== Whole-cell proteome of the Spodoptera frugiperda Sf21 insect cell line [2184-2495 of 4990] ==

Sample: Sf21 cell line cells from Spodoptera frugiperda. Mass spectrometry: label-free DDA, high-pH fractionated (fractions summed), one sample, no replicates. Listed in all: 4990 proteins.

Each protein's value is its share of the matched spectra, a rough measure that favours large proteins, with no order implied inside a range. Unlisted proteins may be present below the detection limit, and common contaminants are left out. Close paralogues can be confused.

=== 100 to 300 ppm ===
Gene	Accession	Protein
LOC118262208	A0A9R0CU26	Anoctamin
LOC118262314	A0A9R0DTF2	Host cell factor-like isoform X1
LOC118262323	A0A9R0CU40	Cytoplasmic 60S subunit biogenesis factor ZNF622
LOC118263767	A0A9R0F5V1	Uroporphyrinogen decarboxylase
LOC118264921	A0A9R0CYB2	Aminopeptidase
LOC118264946	A0A9R0EHD4	WD repeat-containing protein 26
LOC118265177	A0A9R0E6A1	Uncharacterized protein LOC118265177
LOC118265710	A0A9R0EHT4	DnaJ homolog subfamily C member 2
LOC118265928	A0A9R0EV11	Uncharacterized protein LOC118265928
LOC118266046	A0A9R0EHN7	Uncharacterized protein LOC118266046
LOC118268102	A0A9R0EC43	Phosphatidylinositol 4-kinase beta
LOC118268173	A0A9R0D2Z2	Ribulose-phosphate 3-epimerase
LOC118268276	A0A9R0D3C8	Protein AAR2 homolog
LOC118268843	A0A9R0D469	OCIA domain-containing protein 1 isoform X1
LOC118269198	A0A2H1W3T0	ubiquitinyl hydrolase 1
LOC118269221	A0A9R0D523	SURF1-like protein
LOC118269251	A0A9R0D4U3	Differentially expressed in FDCP 6
LOC118269524	A0A2H1VPE5	eIF-4F 25 kDa subunit
LOC118269761	A0A2H1WU78	Phosphopantothenate--cysteine ligase
LOC118270793	A0A9R0D6U6	Telomerase reverse transcriptase
LOC118271662	A0A9R0D7Q1	UPF0047 protein YjbQ
LOC118272379	A0A2H1W703	Glucose-fructose oxidoreductase domain-containing protein 1
LOC118272476	A0A2H1X3M7	NHP2-like protein 1
LOC118272874	A0A2H1VNY5	SFRICE_000871
LOC118272912	A0A9R0EMN5	[histone H3]-lysine(27) N-trimethyltransferase
LOC118273092	A0A9R0DW41	Serine/threonine-protein phosphatase 1 regulatory subunit 10 isoform X1
LOC118273952	A0A9R0DBZ3	RBR-type E3 ubiquitin transferase
LOC118275133	A0A2H1WVM0	Ran-specific GTPase-activating protein
LOC118275342	A0A2H1V4N6	Protein SEC13 homolog
LOC118275365	A0A9R0DDZ4	hypoxia-inducible factor-proline dioxygenase
LOC118275888	A0A2H1WQ04	Zinc finger protein-like 1 homolog
LOC118276143	A0A9R0ECE3	Protein piccolo isoform X1
LOC118277372	A0A9R0EQU2	Actin-related protein 8
LOC118277855	A0A2H1WPP5	SFRICE_000344
LOC118277876	A0A2H1WYQ2	Mediator of RNA polymerase II transcription subunit 24
LOC118278526	A0A2H1VG81	DNA/RNA-binding protein KIN17
LOC118279728	A0A2H1WHR0	Translin
LOC118279731	A0A9R0DII4	unspecific monooxygenase
LOC118280021	A0A2H1VPT1	NADH dehydrogenase [ubiquinone] 1 alpha subcomplex subunit 8
LOC118280713	A0A9R0DJB7	Vinculin
LOC118281156	A0A9R0E182	Uncharacterized protein LOC118281156
SFRICE008172.2	A0A2H1VHP7	E3 ubiquitin-protein ligase CHIP
SFRICE_000993	A0A2H1VTF7	SFRICE_000993
SFRICE_001473	A0A2H1VHU9	SFRICE_001473
SFRICE_002406	A0A2H1VAE7	Dephospho-CoA kinase domain-containing protein
SFRICE_002484	A0A2H1W2X7	Large ribosomal subunit protein uL29m
SFRICE_003375	A0A2H1V9S4	SFRICE_003375
SFRICE_003941	A0A2H1VE24	Enoyl-CoA hydratase domain-containing protein 3, mitochondrial
SFRICE_004597	A0A2H1WNH8	SFRICE_004597
SFRICE_004924	A0A2H1WV61	Mitochondrial inner membrane protease ATP23 homolog
SFRICE_005323	A0A2H1W4H2	SFRICE_005323
SFRICE_008490	A0A2H1WUS0	Carboxylic ester hydrolase
SFRICE_012860	A0A2H1VEX3	SFRICE_012860
SFRICE_014575	Q95PI6	60S ribosomal protein L7/L12
SFRICE_016799	A0A2H1WJA5	V-type proton ATPase subunit C
SFRICE_022354	A0A2H1VTF0	SFRICE_022354
SFRICE_022415	A0A2H1WFJ7	SFRICE_022415

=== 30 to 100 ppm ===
Gene name	Accession	Protein
A0A2H1W9C3	A0A2H1W9C3	Mediator of RNA polymerase II transcription subunit 20
A0A9R0CUQ4	A0A9R0CUQ4	SFRICE_000399
LOC118261866	A0A2H1VC79	SFRICE_003853
LOC118261877	A0A9R0E1E9	Uncharacterized protein LOC118261877
LOC118261878	A0A9R0CTH7	protein-tyrosine-phosphatase
LOC118261981	A0A9R0E2Z0	Uncharacterized protein LOC118261981
LOC118262079	A0A9R0CTQ3	Probable rRNA-processing protein EBP2 homolog
LOC118262287	A0A2H1VUB8	SFRICE_015383
LOC118262288	A0A9R0EFC4	Steroid receptor RNA activator 1
LOC118262363	A0A9R0CUB8	AP-3 complex subunit delta
LOC118262365	A0A9R0EF27	COMM domain-containing protein 2
LOC118262424	A0A9R0CUC1	Nicastrin
LOC118262438	A0A9R0CUD7	Zinc finger protein 91-like
LOC118262465	A0A9R0CUE8	O-glucosyltransferase rumi homolog
LOC118262471	A0A9R0EF09	Uncharacterized protein LOC118262471 isoform X1
LOC118262536	A0A9R0DV02	Uncharacterized protein LOC118262536 isoform X1
LOC118262586	A0A9R0EFD5	Multifunctional fusion protein
LOC118262628	A0A9R0CUT4	Thialysine N-epsilon-acetyltransferase
LOC118262652	A0A2H1W0Z3	Mediator of RNA polymerase II transcription subunit 18
LOC118262710	A0A2H1WSU8	SFRICE_000445
LOC118262741	A0A2H1WEF7	Protein archease-like
LOC118262986	A0A2H1WWZ8	Delta-aminolevulinic acid dehydratase
LOC118263119	A0A2H1WPJ0	SFRICE_004378
LOC118263310	A0A2H1VLL3	Coiled-coil domain-containing protein 22 homolog
LOC118263315	A0A2H1VN79	Cytochrome b-c1 complex subunit 8
LOC118263331	A0A2H1VBU5	Exosome complex component RRP45
LOC118263388	A0A2H1V416	FGFR1 oncogene partner 2 homolog
LOC118263454	A0A9R0EG66	Ribosomal RNA-processing protein 8
LOC118263722	A0A9R0F3B0	Titin-like
LOC118263973	A0A9R0EG89	Uncharacterized protein LOC118263973
LOC118263978	A0A9R0CX27	Protein abnormal spindle
LOC118263993	A0A9R0CX77	BTB/POZ domain-containing protein KCTD5
LOC118264146	A0A2H1WSA6	N(G),N(G)-dimethylarginine dimethylaminohydrolase 1
LOC118264163	A0A9R0EGE5	Ras-related protein Rac1
LOC118264607	A0A9R0EH58	Kinetochore protein SPC25
LOC118264680	A0A9R0EGU1	Coiled-coil domain-containing protein 137 isoform X1
LOC118264684	A0A9R0CY08	DNA topoisomerase
LOC118264761	A0A9R0CY82	Uncharacterized protein LOC118264761
LOC118264837	A0A9R0CY93	Proton-coupled amino acid transporter-like protein pathetic
LOC118264948	A0A2H1WZY7	Trafficking protein particle complex subunit
LOC118265244	A0A9R0CYR0	DNA methyltransferase 1-associated protein 1
LOC118265370	A0A9R0EHJ2	U4/U6.U5 tri-snRNP-associated protein 1
LOC118265379	A0A9R0CYU6	Protein SCO1 homolog, mitochondrial
LOC118265803	A0A5Q0TYT2	Glutathione S-transferase 1-like
LOC118266019	A0A2H1VB50	Phosphorylated adapter RNA export protein
LOC118266173	A0A9R0EHR5	Gamma-soluble NSF attachment protein
LOC118266317	A0A9R0EI75	Cyclin-Q
LOC118266344	A0A9R0DQ23	type I protein arginine methyltransferase
LOC118266374	A0A9R0D065	RING finger and CHY zinc finger domain-containing protein 1 isoform X1
LOC118266595	A0A9R0D0F9	Nuclear cap-binding protein subunit 3
LOC118266750	A0A9R0D0Q1	Protein phosphatase 1 regulatory subunit 12B isoform X1
LOC118266777	A0A9R0D0S6	Alpha-ketoglutarate-dependent dioxygenase alkB homolog 4 isoform X1
LOC118266866	A0A9R0D0Q2	Calcium-transporting ATPase
LOC118266935	A0A9R0D110	RNA-splicing ligase RtcB homolog
LOC118266972	A0A2H1WXU7	DNA-directed RNA polymerase II subunit RPB11
LOC118267011	A0A2H1WP48	Eukaryotic translation initiation factor 4C
LOC118267039	A0A9R0EIB3	C-factor
LOC118267057	A0A2H1WD19	ADP-ribosylation factor-related protein 1
LOC118267122	A0A2H1W996	UV excision repair protein RAD23
LOC118267162	A0A9R0D1F9	Uncharacterized protein F54F2.9
LOC118267222	A0A9R0D1P5	TBC1 domain family member 9 isoform X1
LOC118267318	A0A2H1X2R5	Dehydrogenase/reductase SDR family protein 7-like
LOC118267336	A0A9R0D1U6	Nucleosome-remodeling factor subunit NURF301 isoform X1
LOC118267429	A0A9R0D1Y8	Uncharacterized protein LOC118267429 isoform X1
LOC118267546	A0A9R0DNF1	Probable methylmalonate-semialdehyde/malonate-semialdehyde dehydrogenase [acylating], mitochondrial
LOC118267623	A0A9R0D2B0	IkappaB kinase
LOC118268143	A0A9R0D307	alpha-1,2-Mannosidase
LOC118268151	A0A2H1V6H7	PCI domain-containing protein 2 homolog
LOC118268152	A0A9R0EBH8	V-type proton ATPase subunit a
LOC118268232	A0A9R0D365	non-specific serine/threonine protein kinase
LOC118268252	A0A2H1W7V9	V-type proton ATPase subunit F
LOC118268321	A0A9R0D3D2	CTP synthase
LOC118268358	A0A2H1VKW1	Protein FAM76A isoform X1
LOC118268658	A0A9R0D3S6	Peroxisomal membrane protein PEX16
LOC118268803	A0A2H1WJV0	G-protein-signaling modulator 2
LOC118268969	A0A2H1VYZ0	NADH dehydrogenase [ubiquinone] 1 alpha subcomplex subunit 6
LOC118269050	A0A9R0E5R6	Protein HID1 isoform X1
LOC118269143	A0A9R0D4L7	AN1-type zinc finger protein 1-like
LOC118269182	A0A9R0EJX3	tRNA (Cytosine(72)-C(5))-methyltransferase NSUN6
LOC118269197	A0A9R0D4W1	GATOR complex protein MIOS
LOC118269273	A0A9R0E3X8	Translocation protein SEC62
LOC118269339	A0A9R0DYR8	Cyclin-dependent kinase 12
LOC118269374	A0A2H1WZS3	Replication protein A 32 kDa subunit
LOC118269528	A0A9R0D573	Valacyclovir hydrolase
LOC118269540	A0A2H1W923	Leukocyte receptor cluster member 8 homolog
LOC118269558	A0A9R0D583	Uncharacterized protein LOC118269558 isoform X1
LOC118269577	A0A9R0D581	Nucleoporin NDC1
LOC118269673	A0A2H1VTU6	Probable prefoldin subunit 6
LOC118269694	A0A9R0D5U7	ER membrane protein complex subunit 2
LOC118269737	A0A9R0ED61	Vacuolar protein sorting-associated protein 72 homolog
LOC118269879	A0A9R0D5W5	Protein held out wings isoform X1
LOC118270025	A0A9R0D611	ATPase H(+)-transporting accessory protein 2
LOC118270116	A0A2H1VA71	Cytochrome c oxidase subunit NDUFA4
LOC118270244	A0A9R0D688	Protein Skeletor, isoforms B/C isoform X1
LOC118270289	A0A9R0DWL9	Lateral signaling target protein 2 homolog
LOC118270711	A0A2H1WBS1	Small ribosomal subunit protein mS25
LOC118270919	A0A9R0DRU4	Protein kinase C and casein kinase substrate in neurons protein 1 isoform X1
LOC118271204	A0A9R0D791	Tetratricopeptide repeat protein 5
LOC118271346	A0A9R0D7D8	Uncharacterized protein LOC118271346 isoform X1
LOC118271503	A0A9R0DR58	NEDD8 ultimate buster 1-like
LOC118271677	A0A9R0DNA6	Ubiquitin carboxyl-terminal hydrolase
LOC118271738	A0A2H1W780	Protein phosphatase inhibitor 2
LOC118271836	A0A9R0EMH3	Protein bunched, class 2/F/G isoform
LOC118271846	A0A2H1X1S4	SFRICE_025575
LOC118272060	Q962S6	Ribosomal protein L37A
LOC118272094	A0A2H1W5F3	U6 snRNA-associated Sm-like protein LSm7
LOC118272235	A0A2H1WCT7	H/ACA ribonucleoprotein complex non-core subunit NAF1
LOC118272332	A0A9R0D8N6	Guanine nucleotide exchange factor DBS isoform X1
LOC118272587	A0A9R0D943	Zinc finger CCCH domain-containing protein 15
LOC118272656	A0A9R0D9B2	RNA helicase
LOC118272706	A0A2H1W2D9	SFRICE_008622
LOC118272745	A0A9R0DLR8	Uridine kinase
LOC118272769	A0A9R0EMP3	Uncharacterized protein C7orf50 homolog
LOC118272886	A0A9R0EMA2	Transcription factor Sox-8
LOC118272889	A0A9R0EEJ1	Tonsoku-like protein
LOC118272915	A0A2H1V344	Oxysterol-binding protein-related protein 11 isoform X1
LOC118272918	A0A2H1V359	Brefeldin A-inhibited guanine nucleotide-exchange protein 1 isoform X1
LOC118272992	A0A9R0DP37	Probable G-protein coupled receptor Mth-like 4 isoform X1
LOC118273058	A0A9R0ENG8	Coiled-coil domain-containing protein 25
LOC118273070	A0A9R0D9Y3	Uncharacterized protein LOC118273070 isoform X1
LOC118273093	A0A9R0EMX8	Leucine-rich repeat and calponin homology domain-containing protein isoform X1
LOC118273135	A0A2H1VLG9	Exonuclease mut-7 homolog
LOC118273162	A0A9R0DAG1	Ubiquitin-like protein NEDD8
LOC118273163	A0A9R0EMX9	Uncharacterized protein LOC118273163 isoform X1
LOC118273207	A0A2H1WDX4	Eukaryotic initiation factor 4A
LOC118273456	A0A9R0ENA2	EGF domain-specific O-linked N-acetylglucosamine transferase
LOC118273506	A0A9R0DB06	ER membrane protein complex subunit 4
LOC118273552	A0A9R0DAT1	WD repeat-containing protein 82
LOC118273557	A0A9R0DAS9	26S proteasome non-ATPase regulatory subunit 6
LOC118273683	A0A2H1WID2	E3 ubiquitin-protein ligase
LOC118273713	A0A9R0DB74	Zinc finger protein Xfin
LOC118273990	A0A9R0DBK3	Myelin expression factor 2 isoform X1
LOC118274043	A0A2H1W9F0	Mitochondrial outer membrane protein SLC25A46
LOC118274051	A0A9R0DBR3	ATP-binding cassette sub-family F member 2
LOC118274092	A0A2H1WAQ1	Large ribosomal subunit protein uL23m
LOC118274159	A0A9R0EAT0	Arrestin domain-containing protein 17-like
LOC118274301	A0A2H1VJX0	m7GpppN-mRNA hydrolase
LOC118274338	A0A9R0DC68	Alcohol dehydrogenase-like
LOC118274477	A0A2H1V4Y7	Ras-related protein Rab-35
LOC118274518	A0A9R0EX49	[histone H3]-lysine(4) N-trimethyltransferase
LOC118274545	A0A2H1V8C9	NADH dehydrogenase [ubiquinone] 1 alpha subcomplex subunit 7
LOC118274636	A0A9R0DTC3	Phosphatidylinositol transfer protein alpha isoform
LOC118274743	A0A9R0EQ04	Translation machinery-associated protein 16 homolog
LOC118274954	A0A9R0EYS4	Vacuole membrane protein 1 isoform X1
LOC118274995	A0A2H1V5B6	Large ribosomal subunit protein eL6
LOC118275420	A0A9R0DXT5	Acyl-coenzyme A oxidase
LOC118275883	A0A9R0DE11	Uncharacterized protein LOC118275883
LOC118276054	A0A2H1VYC2	U6 snRNA-associated Sm-like protein LSm1
LOC118276065	A0A9R0DED8	DnaJ homolog subfamily C member 21
LOC118276174	A0A9R0EQC8	Girdin
LOC118276247	A0A9R0EQA2	Polycomb protein Scm
LOC118276320	A0A9R0DEX1	Uncharacterized protein LOC118276320
LOC118276441	A0A9R0DEZ9	ATP-dependent RNA helicase
LOC118276815	A0A9R0F0B6	Protein enabled isoform X1
LOC118276916	A0A2H1WSJ2	Mitochondrial import receptor subunit TOM20 homolog
LOC118276954	A0A9R0DFJ2	Macro domain-containing protein RSc0334
LOC118276972	A0A9R0EQR7	Uncharacterized protein LOC118276972
LOC118277022	A0A9R0DFL2	Valine--tRNA ligase
LOC118277204	A0A9R0DFT4	BSD domain-containing protein 1-A isoform X1
LOC118277362	A0A9R0EWR4	non-specific serine/threonine protein kinase
LOC118277723	A0A2H1VMU5	5-demethoxyubiquinone hydroxylase, mitochondrial
LOC118277823	A0A9R0DGZ7	leucine--tRNA ligase
LOC118277906	A0A9R0DZW3	UDP-glucosyltransferase 2
LOC118278081	A0A9R0F0N7	actin-related protein 10
LOC118278111	A0A2H1WGC4	Riboflavin kinase
LOC118278150	A0A2H1X2I0	peptidylprolyl isomerase
LOC118278588	A0A9R0ESM3	Small nuclear ribonucleoprotein Sm D1
LOC118279008	A0A2H1X207	Solute carrier family 12 member 8
LOC118279239	A0A9R0DVV3	Heme oxygenase
LOC118279318	A0A9R0ES26	M-AAA protease-interacting protein 1, mitochondrial
LOC118279744	A0A9R0F1E2	Uncharacterized protein LOC118279744
LOC118280299	A0A9R0E4B9	Peroxin-19
LOC118280325	A0A2H1V4N7	Gastrula zinc finger protein XlCGF17.1
LOC118280365	A0A9R0F2H4	Uncharacterized protein LOC118280365
LOC118280369	A0A9R0DJ45	Protein suppressor of forked
LOC118280449	A0A9R0F3W4	Uncharacterized protein LOC118280449 isoform X1
LOC118280614	A0A9R0F018	Carbonyl reductase
LOC118280741	A0A9R0DXX7	Calsyntenin-1
LOC118280745	A0A9R0DXE9	Membrane-associated guanylate kinase, WW and PDZ domain-containing protein 1 isoform X1
LOC118280753	A0A9R0ESS1	Protein lethal(2)essential for life-like
LOC118281097	A0A9R0ET24	Uncharacterized protein LOC118281097 isoform X1
LOC118281210	A0A2H1WRK1	Cleavage and polyadenylation specificity factor subunit 5
LOC118281594	A0A9R0EB23	WASH complex subunit 4
LOC118281608	A0A9R0DK83	U6 snRNA-associated Sm-like protein LSm8
LOC118281627	A0A9R0DK98	Eukaryotic translation initiation factor 3 subunit G
LOC118281634	A0A9R0ESB0	ATPase N2B
LOC118281743	A0A9R0DKD0	Tubulin polymerization-promoting protein homolog
LOC118281857	A0A9R0DKN3	Ras-related protein Rab-3
LOC118282029	A0A9R0DWN1	Kinesin-like protein KIF13A isoform X1
LOC118282196	A0A2H1VC43	GTP-binding protein Rheb homolog
LOC118282235	A0A9R0E112	ATP-binding cassette sub-family D member 3
LOC118282392	A0A9R0DLH2	Nucleoporin NUP53
LOC126911258	A0A2H1VTN1	Peptidyl-prolyl cis-trans isomerase
LOC126911969	A0A2H1VI71	BRISC and BRCA1-A complex member 2
LOC126912732	A0A9R0EC68	Uncharacterized protein LOC126912732
LOC126912955	A0A9R0F742	Cyclic pyranopterin monophosphate synthase-like
NR2B4	K7WYJ0	Protein ultraspiracle homolog
RpL18A	Q8WQI7	Large ribosomal subunit protein eL20
SFRICE041633.2	A0A2H1X0S0	Heat shock protein
SFRICE_000217	A0A2H1V4S3	SFRICE_000217
SFRICE_000220	A0A2H1V360	Cytochrome c oxidase subunit 6B1
SFRICE_000371	A0A2H1WGN7	SFRICE_000371
SFRICE_000386	A0A2H1VH95	SFRICE_000386
SFRICE_000411	A0A2H1VS40	SFRICE_000411
SFRICE_000472	A0A2H1V5B3	Ribosome-recycling factor, mitochondrial
SFRICE_000650	A0A2H1WG35	SFRICE_000650
SFRICE_000711	A0A2H1WJR1	SFRICE_000711
SFRICE_001102	A0A2H1VYF8	SFRICE_001102
SFRICE_001197	A0A2H1VWH0	SFRICE_001197
SFRICE_001504	A0A2H1V853	SFRICE_001504
SFRICE_001588	A0A2H1VEK8	Nondiscriminating glutamyl-tRNA synthetase EARS2, mitochondrial
SFRICE_002151	A0A2H1VUA0	CAAX prenyl protease
SFRICE_002298	A0A2H1WRL6	protein-tyrosine-phosphatase
SFRICE_002514	A0A2H1VZX9	SFRICE_002514
SFRICE_002992	A0A2H1VNZ5	SFRICE_002992
SFRICE_003571	A0A2H1WMI1	SFRICE_003571
SFRICE_003939	A0A2H1VE35	SFRICE_003939
SFRICE_004358	A0A2H1X3R6	ubiquitinyl hydrolase 1
SFRICE_004371	A0A2H1WL09	SFRICE_004371
SFRICE_004436	A0A2H1VLE3	Mitochondrial ribonuclease P catalytic subunit
SFRICE_004474	A0A2H1UZN8	SFRICE_004474
SFRICE_004687	A0A2H1W2F4	NADH dehydrogenase [ubiquinone] iron-sulfur protein 4, mitochondrial
SFRICE_004908	A0A2H1VYJ4	NADH dehydrogenase [ubiquinone] flavoprotein 1, mitochondrial
SFRICE_005016	A0A2H1VLR3	Beta-ureidopropionase
SFRICE_005141	A0A2H1V4F2	SFRICE_005141
SFRICE_005399	A0A2H1VVE0	Low molecular weight phosphotyrosine protein phosphatase
SFRICE_005524	A0A2H1VZ72	SFRICE_005524
SFRICE_006201	A0A2H1VPW0	SFRICE_006201
SFRICE_006534	A0A2H1VEG9	Ferritin
SFRICE_006535	A0A2H1VER5	Ferritin
SFRICE_007171	A0A2H1VZW7	N-acyl-aliphatic-L-amino acid amidohydrolase
SFRICE_009065	A0A2H1V341	SFRICE_009065
SFRICE_012428	A0A2H1W599	glutaryl-CoA dehydrogenase (ETF)
SFRICE_013152	A0A2H1WT94	SFRICE_013152
SFRICE_013267	A0A2H1WA59	peptidylamidoglycolate lyase
SFRICE_013507	A0A2H1VDA3	polynucleotide adenylyltransferase
SFRICE_013695	A0A2H1WQI2	S-adenosylmethionine synthase
SFRICE_014251	A0A2H1WBR5	SFRICE_014251
SFRICE_014444	A0A2H1WVZ6	Sterol regulatory element-binding protein cleavage-activating protein
SFRICE_015326	A0A2H1V2I0	SFRICE_015326
SFRICE_016800	A0A2H1WJ43	Large ribosomal subunit protein uL24m
SFRICE_017292	A0A2H1V335	SFRICE_017292
SFRICE_017763	A0A2H1VD52	NAD(P)H-hydrate epimerase
SFRICE_020610	A0A2H1W8R1	Pyrroline-5-carboxylate reductase
SFRICE_022983	A0A2H1WL29	SFRICE_022983
SFRICE_023073	A0A2H1WQD0	SFRICE_023073
SFRICE_024302	A0A2H1WP45	SFRICE_024302
SFRICE_024723	A0A2H1WXK1	SFRICE_024723
SFRICE_024780	A0A2H1VKN9	SFRICE_024780
SFRICE_027142	A0A2H1WQN3	Ribosome biogenesis protein NSA2 homolog
SFRICE_028104	A0A2H1WWE0	tRNA-uridine aminocarboxypropyltransferase
SFRICE_030783	A0A2H1X233	SFRICE_030783
SFRICE_032134	A0A2H1WUH9	SFRICE_032134
SFRICE_032319	A0A2H1WHE6	SFRICE_032319
SFRICE_034358	A0A2H1WX97	Glutamyl-tRNA(Gln) amidotransferase subunit B, mitochondrial